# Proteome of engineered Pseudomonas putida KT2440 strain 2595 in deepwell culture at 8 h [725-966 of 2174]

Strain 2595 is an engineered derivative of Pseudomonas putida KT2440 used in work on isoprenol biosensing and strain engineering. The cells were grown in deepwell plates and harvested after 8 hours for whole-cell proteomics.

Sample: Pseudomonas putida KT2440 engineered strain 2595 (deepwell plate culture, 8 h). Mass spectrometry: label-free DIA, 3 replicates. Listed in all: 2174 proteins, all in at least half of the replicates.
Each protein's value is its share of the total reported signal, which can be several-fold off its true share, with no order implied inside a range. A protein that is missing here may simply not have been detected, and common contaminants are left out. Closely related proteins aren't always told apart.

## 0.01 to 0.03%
{"gene": "acsA2", "description": "Acetyl-coenzyme A synthetase 2"}
{"gene": "algB", "description": "Alginate biosynthesis transcriptional regulatory protein AlgB"}
{"gene": "algN", "description": "Sigma factor algU regulatory protein AlgN"}
{"gene": "amgK", "description": "N-acetylmuramate/N-acetylglucosamine kinase"}
{"gene": "argA", "description": "Amino-acid acetyltransferase"}
{"gene": "argC2", "description": "N-acetyl-gamma-glutamyl-phosphate reductase 2"}
{"gene": "aroE-1", "description": "Shikimate dehydrogenase (NADP(+))"}
{"gene": "aroF-2", "description": "Phospho-2-dehydro-3-deoxyheptonate aldolase"}
{"gene": "aspC", "description": "Aspartate aminotransferase"}
{"gene": "astB", "description": "N-succinylarginine dihydrolase"}
{"gene": "astE", "description": "Succinylglutamate desuccinylase"}
{"gene": "azoR2", "description": "FMN-dependent NADH:quinone oxidoreductase 2"}
{"gene": "bioD", "description": "ATP-dependent dethiobiotin synthetase BioD"}
{"gene": "ccmE", "description": "Cytochrome c-type biogenesis protein CcmE"}
{"gene": "ccoN-1", "description": "Cytochrome c oxidase, cbb3-type, subunit I"}
{"gene": "cheY", "description": "Chemotaxis protein CheY"}
{"gene": "cheZ", "description": "Protein phosphatase CheZ"}
{"gene": "coaBC", "description": "Phosphopantothenoylcysteine decarboxylase/phosphopantothenate--cysteine ligase"}
{"gene": "codA", "description": "Cytosine deaminase"}
{"gene": "crc", "description": "Catabolite repression control protein"}
{"gene": "cstA", "description": "Carbon starvation protein CstA"}
{"gene": "cysG", "description": "Siroheme synthase"}
{"gene": "cysM", "description": "Cysteine synthase"}
{"gene": "dacB", "description": "D-alanyl-D-alanine carboxypeptidase"}
{"gene": "dbpA", "description": "ATP-dependent RNA helicase DbpA"}
{"gene": "def1", "description": "Peptide deformylase 1"}
{"gene": "dnaA", "description": "Chromosomal replication initiator protein DnaA"}
{"gene": "dnaE", "description": "DNA-directed DNA polymerase"}
{"gene": "dnaX", "description": "DNA polymerase III, gamma and tau subunits"}
{"gene": "dppA", "description": "Dipeptide ABC transporter, periplasmic dipeptide-binding protein"}
{"gene": "dppD", "description": "Dipeptide ABC transporter, ATP-binding protein"}
{"gene": "era", "description": "GTPase Era"}
{"gene": "fabA", "description": "3-hydroxydecanoyl-[acyl-carrier-protein] dehydratase"}
{"gene": "fabF", "description": "3-oxoacyl-[acyl-carrier-protein] synthase 2"}
{"gene": "fkpB", "description": "Peptidyl-prolyl cis-trans isomerase"}
{"gene": "fleN", "description": "Site-determining protein"}
{"gene": "fliD", "description": "Flagellar hook-associated protein 2"}
{"gene": "fmt", "description": "Methionyl-tRNA formyltransferase"}
{"gene": "folE1", "description": "GTP cyclohydrolase 1 1"}
{"gene": "fruR", "description": "Fructose transport system repressor FruR"}
{"gene": "glgA", "description": "Glycogen synthase"}
{"gene": "glnD", "description": "Bifunctional uridylyltransferase/uridylyl-removing enzyme"}
{"gene": "gloA", "description": "Lactoylglutathione lyase"}
{"gene": "glpE", "description": "Thiosulfate sulfurtransferase GlpE"}
{"gene": "hemF", "description": "Oxygen-dependent coproporphyrinogen-III oxidase"}
{"gene": "hfq", "description": "RNA-binding protein Hfq"}
{"gene": "hprA", "description": "Glycerate dehydrogenase"}
{"gene": "hsdM", "description": "Type I restriction-modification system, M subunit"}
{"gene": "hslV", "description": "ATP-dependent protease subunit HslV"}
{"gene": "ibpA", "description": "Heat-shock protein IbpA"}
{"gene": "ihfA", "description": "Integration host factor subunit alpha"}
{"gene": "ilvA-1", "description": "L-threonine dehydratase"}
{"gene": "kdsA2", "description": "2-dehydro-3-deoxyphosphooctonate aldolase 2"}
{"gene": "kdsB", "description": "3-deoxy-manno-octulosonate cytidylyltransferase"}
{"gene": "lepB", "description": "Signal peptidase I"}
{"gene": "lolA", "description": "Outer-membrane lipoprotein carrier protein"}
{"gene": "mcpQ", "description": "Methyl-accepting chemotaxis protein McpQ"}
{"gene": "mmsB", "description": "3-hydroxyisobutyrate dehydrogenase"}
{"gene": "mscL", "description": "Large-conductance mechanosensitive channel"}
{"gene": "msrA", "description": "Peptide methionine sulfoxide reductase MsrA"}
{"gene": "murC", "description": "UDP-N-acetylmuramate--L-alanine ligase"}
{"gene": "murD", "description": "UDP-N-acetylmuramoylalanine--D-glutamate ligase"}
{"gene": "nagZ", "description": "Beta-hexosaminidase"}
{"gene": "nuoE", "description": "NADH dehydrogenase I, E subunit"}
{"gene": "nuoH", "description": "NADH-quinone oxidoreductase subunit H"}
{"gene": "nusB", "description": "Transcription antitermination protein NusB"}
{"gene": "omlA", "description": "Outer membrane protein assembly factor BamE"}
{"gene": "oprJ", "description": "Outer membrane protein OprJ"}
{"gene": "panB", "description": "3-methyl-2-oxobutanoate hydroxymethyltransferase"}
{"gene": "panC", "description": "Pantothenate synthetase"}
{"gene": "parE", "description": "DNA topoisomerase 4 subunit B"}
{"gene": "pcaF", "description": "Beta-ketoadipyl CoA thiolase PcaF"}
{"gene": "pcaR", "description": "Pca regulon regulatory protein"}
{"gene": "pdxH", "description": "Pyridoxine/pyridoxamine 5'-phosphate oxidase"}
{"gene": "pet18", "description": "Aminopyrimidine aminohydrolase"}
{"gene": "phaJ1", "description": "Enoyl-CoA hydratase, R-specific"}
{"gene": "PP_0126", "description": "Cytochrome c4"}
{"gene": "PP_0154", "description": "Acetyl-CoA hydrolase/transferase family protein"}
{"gene": "PP_0165", "description": "GGDEF domain protein"}
{"gene": "PP_0166", "description": "HlyD family secretion protein"}
{"gene": "PP_0167", "description": "Toxin secretion ATP-binding protein"}
{"gene": "PP_0173", "description": "Transcriptional factor-related protein"}
{"gene": "PP_0202", "description": "CBS domain protein"}
{"gene": "PP_0203", "description": "Tabtoxinine-beta-lactam limiting dipeptidase, putative"}
{"gene": "PP_0370", "description": "Acyl-CoA dehydrogenase family protein"}
{"gene": "PP_0382", "description": "Carbon-nitrogen hydrolase family protein"}
{"gene": "PP_0428", "description": "HIT family protein"}
{"gene": "PP_0550", "description": "NAD(P)-binding domain-containing protein"}
{"gene": "PP_0574", "description": "DNA-binding response regulator, LuxR family"}
{"gene": "PP_0591", "description": "Adenine deaminase"}
{"gene": "PP_0596", "description": "Beta-alanine--pyruvate transaminase"}
{"gene": "PP_0640", "description": "ATPase AAA-type core domain-containing protein"}
{"gene": "PP_0657", "description": "Amino acid ABC transporter, periplasmic amino acid-binding protein, putative"}
{"gene": "PP_0725", "description": "TPR domain protein"}
{"gene": "PP_0759", "description": "Peptidase M48 domain-containing protein"}
{"gene": "PP_0804", "description": "Protein secretion ABC efflux system, permease and ATP-binding protein"}
{"gene": "PP_0805", "description": "Outer membrane efflux protein"}
{"gene": "PP_0852", "description": "Transcriptional regulator, Cro/CI family"}
{"gene": "PP_0855", "description": "Ancillary SecYEG translocon subunit"}
{"gene": "PP_0886", "description": "DUF541 domain-containing protein"}
{"gene": "PP_0888", "description": "Response regulator"}
{"gene": "PP_0925", "description": "Acyl-CoA dehydrogenase"}
{"gene": "PP_0949", "description": "Nucleotide-binding protein PP_0949"}
{"gene": "PP_0957", "description": "Arabinose 5-phosphate isomerase"}
{"gene": "PP_1056", "description": "Iron-chelator utilization protein, putative"}
{"gene": "PP_1069", "description": "Amino acid ABC transporter, permease protein"}
{"gene": "PP_1113", "description": "Pyridoxal-phosphate dependent enzyme family protein"}
{"gene": "PP_1134", "description": "FAD-dependent protein C-terminal domain-containing protein"}
{"gene": "PP_1143", "description": "3-hydroxyisobutyrate dehydrogenase family protein"}
{"gene": "PP_1184", "description": "Dienelactone hydrolase family protein"}
{"gene": "PP_1190", "description": "DUF1456 family protein"}
{"gene": "PP_1236", "description": "Glycine cleavage system transcriptional repressor, putative"}
{"gene": "PP_1261", "description": "D-isomer specific 2-hydroxyacid dehydrogenase family protein"}
{"gene": "PP_1302", "description": "GTP cyclohydrolase 1 type 2 homolog"}
{"gene": "PP_1322", "description": "Lipoprotein, putative"}
{"gene": "PP_1347", "description": "Glutathione S-transferase family protein"}
{"gene": "PP_1389", "description": "Oxaloacetate decarboxylase"}
{"gene": "PP_1412", "description": "Enoyl-CoA hydratase/isomerase family protein"}
{"gene": "PP_1476", "description": "YaeQ family protein"}
{"gene": "PP_1486", "description": "Polyamine ABC transporter, periplasmic polyamine-binding protein"}
{"gene": "PP_1510", "description": "Carboxyvinyl-carboxyphosphonate phosphorylmutase, putative"}
{"gene": "PP_1646", "description": "Thioredoxin, putative"}
{"gene": "PP_1659", "description": "Cytochrome C"}
{"gene": "PP_1756", "description": "DUF2059 domain-containing protein"}
{"gene": "PP_1790", "description": "Acylneuraminate cytidylyltransferase, putative"}
{"gene": "PP_1792", "description": "Glycosyl transferase, group 2 family protein"}
{"gene": "PP_1821", "description": "Glutathione S-transferase family protein"}
{"gene": "PP_1842", "description": "Glutamine amidotransferase, class I"}
{"gene": "PP_1874", "description": "Glutathione peroxidase"}
{"gene": "PP_1895", "description": "ABC transporter, ATP-binding protein"}
{"gene": "PP_1901", "description": "UPF0434 protein PP_1901"}
{"gene": "PP_1910", "description": "Large ribosomal RNA subunit accumulation protein YceD"}
{"gene": "PP_2037", "description": "Aldolase, putative"}
{"gene": "PP_2099", "description": "DUF469 domain-containing protein"}
{"gene": "PP_2121", "description": "Lipoprotein, putative"}
{"gene": "PP_2129", "description": "MOSC domain-containing protein"}
{"gene": "PP_2130", "description": "Soluble lytic transglycosylase, putative"}
{"gene": "PP_2182", "description": "ProQ/FinO domain-containing protein"}
{"gene": "PP_2206", "description": "Peptidase, U32 family"}
{"gene": "PP_2331", "description": "Inactive transglutaminase fused to 7 transmembrane helices"}
{"gene": "PP_2355", "description": "Response regulator"}
{"gene": "PP_2370", "description": "DUF934 domain-containing protein"}
{"gene": "PP_2381", "description": "Conserved domain protein"}
{"gene": "PP_2442", "description": "UPF0502 protein PP_2442"}
{"gene": "PP_2476", "description": "Alcohol dehydrogenase, zinc-containing"}
{"gene": "PP_2486", "description": "NADH-dependent flavin oxidoreductase, Oye family"}
{"gene": "PP_2488", "description": "Succinic-semialdehyde dehydrogenase, putative"}
{"gene": "PP_2492", "description": "Butanol dehydrogenase, NADH-dependent, putative"}
{"gene": "PP_2505", "description": "GAF domain/GGDEF domain protein"}
{"gene": "PP_2536", "description": "Glutathione S-transferase family protein"}
{"gene": "PP_2601", "description": "Transcriptional regulator, IclR family"}
{"gene": "PP_2827", "description": "Alcohol dehydrogenase, zinc-containing"}
{"gene": "PP_2874", "description": "Uncharacterized protein"}
{"gene": "PP_2933", "description": "Glutathione S-transferase family protein"}
{"gene": "PP_2947", "description": "Transcriptional regulator MvaT, P16 subunit, putative"}
{"gene": "PP_3107", "description": "DUF1795 domain-containing protein"}
{"gene": "PP_3146", "description": "Oxidoreductase, putative"}
{"gene": "PP_3248", "description": "Dyp-type peroxidase family protein"}
{"gene": "PP_3288", "description": "Universal stress protein family"}
{"gene": "PP_3382", "description": "Gluconate dehydrogenase cytochrome c subunit, putative"}
{"gene": "PP_3491", "description": "Enoly-coenzyme A hydratase/isomerase family protein"}
{"gene": "PP_3496", "description": "Endoribonuclease L-PSP"}
{"gene": "PP_3547", "description": "Oxidoreductase, short chain dehydrogenase/reductase family"}
{"gene": "PP_3569", "description": "Quinate dehydrogenase (Pyrroloquinoline-quinone), putative"}
{"gene": "PP_3649", "description": "Transcriptional regulator, GntR family"}
{"gene": "PP_3691", "description": "DNA helicase-related protein"}
{"gene": "PP_3742", "description": "Glutathione S-transferase family protein"}
{"gene": "PP_3765", "description": "Transcriptional regulator MvaT, P16 subunit, putative"}
{"gene": "PP_3768", "description": "Shikimate 5-dehydrogenase/quinate 5-dehydrogenase family protein"}
{"gene": "PP_3787", "description": "Beta-ketoacyl-[acyl-carrier-protein] synthase III N-terminal domain-containing protein"}
{"gene": "PP_3922", "description": "SohB protein, peptidase U7 family"}
{"gene": "PP_3924", "description": "SCP2 domain-containing protein"}
{"gene": "PP_4100", "description": "Transcriptional regulator, Cro/CI family"}
{"gene": "PP_4259", "description": "Iron-sulfur cluster-binding protein"}
{"gene": "PP_4268", "description": "Nucleoid-associated protein PP_4268"}
{"gene": "PP_4283", "description": "Transcriptional regulator, GntR family"}
{"gene": "PP_4362", "description": "HPt domain-containing protein"}
{"gene": "PP_4364", "description": "Anti-sigma F factor antagonist, putative"}
{"gene": "PP_4377", "description": "Flagellin FlaG, putative"}
{"gene": "PP_4499", "description": "Sua5/YciO/YrdC/YwlC family protein"}
{"gene": "PP_4515", "description": "Transcriptional regulator, MarR family"}
{"gene": "PP_4588", "description": "Nitroreductase family protein"}
{"gene": "PP_4642", "description": "Cyclic diguanosine monophosphate-binding protein"}
{"gene": "PP_4657", "description": "Metallopeptidase, zinc binding"}
{"gene": "PP_4696", "description": "Nitrogen regulation protein NR(I)"}
{"gene": "PP_4720", "description": "RNA binding protein"}
{"gene": "PP_4760", "description": "Alcohol dehydrogenase, zinc-containing"}
{"gene": "PP_4776", "description": "Transcriptional regulator, AsnC family"}
{"gene": "PP_4787", "description": "PhoH family protein"}
{"gene": "PP_4802", "description": "UPF0250 protein PP_4802"}
{"gene": "PP_4834", "description": "SPFH domain/Band 7 family protein"}
{"gene": "PP_4881", "description": "Iron ABC transporter, periplasmic iron-binding protein, putative"}
{"gene": "PP_4919", "description": "MutT/nudix family protein"}
{"gene": "PP_4931", "description": "FAD dependent oxidoreductase domain-containing protein"}
{"gene": "PP_4937", "description": "Toluene tolerance protein"}
{"gene": "PP_4950", "description": "Metalloprotease TldD/E C-terminal domain-containing protein"}
{"gene": "PP_5055", "description": "Rhodanese domain protein"}
{"gene": "PP_5182", "description": "Aminotransferase, class III"}
{"gene": "PP_5183", "description": "Glutamine synthetase, putative"}
{"gene": "PP_5184", "description": "Glutamine synthetase, putative"}
{"gene": "PP_5187", "description": "Thiamine triphosphatase"}
{"gene": "PP_5201", "description": "UPF0149 protein PP_5201"}
{"gene": "PP_5207", "description": "ABC transporter, ATP-binding protein/permease protein, putative"}
{"gene": "PP_5231", "description": "Hydrolase, haloacid dehalogenase-like family"}
{"gene": "PP_5258", "description": "Aldehyde dehydrogenase family protein"}
{"gene": "PP_5283", "description": "Periplasmic dipeptide-binding protein, putative"}
{"gene": "PP_5295", "description": "YicC family protein"}
{"gene": "PP_5303", "description": "Endoribonuclease"}
{"gene": "PP_5304", "description": "Lipoprotein, putative"}
{"gene": "PP_5391", "description": "Uncharacterized protein"}
{"gene": "prmB", "description": "50S ribosomal protein L3 glutamine methyltransferase"}
{"gene": "pta", "description": "Phosphate acetyltransferase"}
{"gene": "ptsN", "description": "Phosphotransferase system, nitrogen regulatory IIA protein"}
{"gene": "purK", "description": "N5-carboxyaminoimidazole ribonucleotide synthase"}
{"gene": "pyrD", "description": "Dihydroorotate dehydrogenase (quinone)"}
{"gene": "queA", "description": "S-adenosylmethionine:tRNA ribosyltransferase-isomerase"}
{"gene": "rbfA", "description": "Ribosome-binding factor A"}
{"gene": "rhdA-2", "description": "Sulfurtransferase"}
{"gene": "ribF", "description": "Riboflavin biosynthesis protein"}
{"gene": "rlmB", "description": "23S rRNA (guanosine-2'-O-)-methyltransferase RlmB"}
{"gene": "rlmN", "description": "Dual-specificity RNA methyltransferase RlmN"}
{"gene": "rmlC", "description": "dTDP-4-dehydrorhamnose 3,5-epimerase"}
{"gene": "rmlD", "description": "dTDP-4-dehydrorhamnose reductase"}
{"gene": "rpiA", "description": "Ribose-5-phosphate isomerase A"}
{"gene": "rsmI", "description": "Ribosomal RNA small subunit methyltransferase I"}
{"gene": "sdhD", "description": "Succinate dehydrogenase, hydrophobic membrane anchor protein"}
{"gene": "secF", "description": "Protein-export membrane protein SecF"}
{"gene": "selD", "description": "Selenide, water dikinase"}
{"gene": "spoT", "description": "Guanosine-3',5'-bis(Diphosphate) 3'-pyrophosphohydrolase"}
{"gene": "thiD", "description": "Phosphomethylpyrimidine kinase"}
{"gene": "thrB", "description": "Homoserine kinase"}
{"gene": "tldD", "description": "TldD protein"}
{"gene": "trkA", "description": "Potassium uptake protein TrkA"}
{"gene": "trmA", "description": "tRNA/tmRNA (uracil-C(5))-methyltransferase"}
{"gene": "ttgA", "description": "Probable efflux pump periplasmic linker TtgA"}
{"gene": "ttgC", "description": "Probable efflux pump outer membrane protein TtgC"}
{"gene": "ubiG", "description": "Ubiquinone biosynthesis O-methyltransferase"}
{"gene": "upp", "description": "Uracil phosphoribosyltransferase"}
{"gene": "uvrD", "description": "DNA helicase"}
{"gene": "xanA", "description": "Phosphomannomutase"}
{"gene": "xthA", "description": "Exodeoxyribonuclease III"}
{"gene": "ydiJ", "description": "D-2-hydroxyglutarate dehydrogenase"}